**Proteome of human platelets from blood anticoagulated with acid citrate dextrose, processed at 1 hour (rows 1–500 of 3504)**

Venous blood from healthy adult volunteers was drawn into acid citrate dextrose (ACD), an anticoagulant that binds calcium and is widely used for preparing platelets. The blood was kept at room temperature for 1 hour, then platelets were separated by differential centrifugation and lysed, and their proteins were measured with isobaric tandem mass tags.

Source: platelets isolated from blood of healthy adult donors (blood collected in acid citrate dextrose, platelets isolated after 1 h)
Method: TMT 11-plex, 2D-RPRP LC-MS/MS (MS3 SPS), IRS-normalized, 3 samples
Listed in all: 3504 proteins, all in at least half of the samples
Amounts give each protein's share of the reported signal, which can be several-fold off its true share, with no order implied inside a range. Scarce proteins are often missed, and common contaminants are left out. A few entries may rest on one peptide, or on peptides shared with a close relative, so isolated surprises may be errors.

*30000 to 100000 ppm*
FLNA
MYH9
TLN1

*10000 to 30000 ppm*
ACTB
ACTN1
FGA
FGG
ITGB3
PFN1
PPBP
THBS1
VCL

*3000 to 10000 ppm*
ALDOA
CALD1
CALR
CAP1
CFL1
CLTC
CORO1C
ENO1
F13A1
FERMT3
FGB
GAPDH
GP1BA
GP1BB
GSN
HSPA5
HSPA8
ILK
ITGA2B
LASP1
LDHB
LIMS1
LTBP1
MSN
MYL6
PGK1
PPIA
RAP1B
TAGLN2
TPM3
TPM4
TUBB1
WDR1
ZYX

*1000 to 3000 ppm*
ACTN4
APOA1
ARHGDIB
ARPC1B
ARPC2
ATP2A3
ATP5F1A
BCAP31
BIN2
BTK
CANX
CAPN1
CAPZB
CAT
CAVIN2
CCT3
CCT8
CDC42
CKAP5
CLIC1
CORO1A
CORO1B
CTTN
DBNL
DIAPH1
DMTN
DNM1L
EEF1A1
F5
FHL1
FN1
GANAB
GP5
GPI
GSTO1
HK1
HSP90B1
HSPD1
IDH2
IQGAP2
ITGA6
ITGB1
LDHA
LRBA
MDH2
MMRN1
MPIG6B
NCKAP1
NEXN
P4HB
PARK7
PARVB
PDIA3
PDLIM1
PECAM1
PF4
PKM
PLEC
PLEK
PRDX6
PROS1
PSTPIP2
PYGB
RAB10
RAB1B
ROCK2
RSU1
RTN4
SACM1L
SELP
SERPINB1
SH3BGRL3
SNCA
SOD2
SPTB
SPTBN1
STIM1
STIP1
STOM
STX11
STXBP2
TALDO1
TF
TJP2
TKT
TMOD3
TMSB4X
TPI1
UBA6
VASP
VCP
VIL1
VWF
YWHAE
YWHAG
YWHAZ

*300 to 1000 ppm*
A2M
AARS1
ACLY
ACO2
ACOX1
ACTR2
ACTR3
ADAM10
ADH5
AKR7A2
ALOX12
AMPD2
ANO6
ANXA5
AP2A1
AP3B1
APEH
APOB
APP
APPL2
ARCN1
ARHGAP1
ARHGAP18
ARHGAP45
ARHGAP6
ARHGDIA
ARPC3
ARPC5
ASAP2
ATP2A2
ATP5F1B
ATP5F1C
ATP5PB
ATP6V1A
B2M
BCAP29
BLMH
C3
CA2
CAB39
CALM1
CALU
CAND1
CAPNS1
CASS4
CCL5
CCT2
CCT4
CCT5
CCT6A
CCT7
CD2AP
CD36
CD9
CDC37
CDC42BPB
CLEC1B
CLIP2
CLTA
CLU
CMIP
CNN2
COPA
COPB2
COTL1
CRKL
CS
CSK
CSRP1
CYFIP1
DAAM1
DBN1
DCTN1
DCTN2
DSTN
EEF1G
EHD1
EHD3
EIF4B
EIF4G1
EIF5A
EMD
EMILIN1
ERBIN
ESD
ESYT1
ETFA
F11R
FAM162A
FASN
FH
FHOD1
FLII
FN3K
FYB1
G6PD
GDI2
GNAQ
GOT2
GP9
GPD2
GRB2
GSPT1
GSR
GSS
GSTP1
HADH
HADHA
HADHB
HBA1
HBB
HLA-A
HP
HPSE
HSD17B4
HSP90AA1
HSP90AB1
HSPA1A
HSPA4
HSPA9
HSPB1
HYOU1
ICAM2
IDH1
IMMT
INF2
IPO5
ITGA2
KIF2A
KIF5B
KLC1
KPNB1
LAP3
LCP2
MACF1
MANF
MAP4
MAPRE2
MDH1
ME2
MGLL
MLEC
MOB1B
MPP1
MTHFD1
MTSS1
MYLK
MYO1C
NBEAL2
NCKAP1L
NHERF1
NID1
NIPSNAP3A
NME2
NNT
NPEPPS
NRGN
OLA1
PAFAH1B1
PCMT1
PCSK6
PDCD6IP
PDE5A
PDIA4
PDIA5
PDIA6
PDLIM5
PDLIM7
PFKL
PFKP
PGAM1
PGD
PGM1
PGM2
PHB2
PIP4K2A
PLG
PLIN3
PNP
PPIB
PPIF
PPP1R12A
PRDX1
PRKAR1A
PRKAR2B
PRKCA
PRKCB
PRKCD
PRKCSH
PSAP
PSMA1
PSMA3
PSMD2
PSME2
PTGES3
PTGS1
PTPA
PTPN11
PTPN12
PTPN6
PTPRJ
PURA
PYGL
RAB14
RAB1A
RAB27B
RAC1
RALB
RASA3
RASGRP2
RDH11
RDX
REEP5
RGS18
ROCK1
RPN1
RTN1
S100A4
SEPTIN2
SEPTIN5
SEPTIN7
SERPINA1
SERPINE2
SH3BGRL
SH3GL1
SKAP2
SLC25A3
SLC2A3
SLFN14
SNAP23
SND1
SNTB1
SOD1
SPARC
SPCS2
SPECC1
SPTAN1
SRC
ST13
STK24
STRAP
SYK
SYTL4
TAOK3
TBXAS1
TCP1
TGFB1
TPP2
TPT1
TSN
TUBA4A
TUBA8
TUBB
TWF2
UBA1
UBA7
UBASH3B
UBB
UBE2N
UBE2O
UBR4
UGGT1
UGP2
UNC13D
UNC45A
UQCRC2
UTRN
VAPA
VDAC3
VPS13C
WBP2
WDR44
XPNPEP1
XPO1
YARS1
YWHAH
YWHAQ

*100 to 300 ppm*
ABI1
ACADVL
ACTR1A
AK3
ANK1
ARL6IP5
ARPP19
ARRB1
ASAP1
ATP5PD
BANK1
CD151
CERS2
CNP
CNST
CTSC
CYB5R3
DAB2
DARS1
DPYSL2
DYNC1H1
DYNLL1
ECH1
EEF1B2
EIF4A1
ENSA
EPS15
FLOT2
GARS1
GATD3B
GC
GDI1
GNAZ
GP6
GPX1
GRAP2
HDHD2
HNRNPK
HRG
HSPE1
IGKC
IRAG1
ITPR1
KALRN
KTN1
LGALS1
LIMA1
LY6G6F
MAGED2
MAPRE1
NAP1L1
NCK2
OGDH
OXCT1
PEBP1
PKHD1L1
PPP1R14A
PRRC1
PSMC1
PTK2
RAB7A
RAB8A
RAN
RANBP1
RAP1GAP2
SEC31A
SLK
SNAP29
SNX2
STAT3
STX7
TAOK1
TGFB1I1
TPM2
TUFM
TXN
UACA
UBE2L3
WDR11
WIPF1
YWHAB

The most abundant proteins are the platelet cytoskeleton and adhesion machinery (filamin-A, talin-1, myosin-9, vinculin, kindlin-3, integrin alpha-IIb/beta-3), together with alpha-granule cargo such as thrombospondin-1, platelet basic protein, fibrinogen and von Willebrand factor.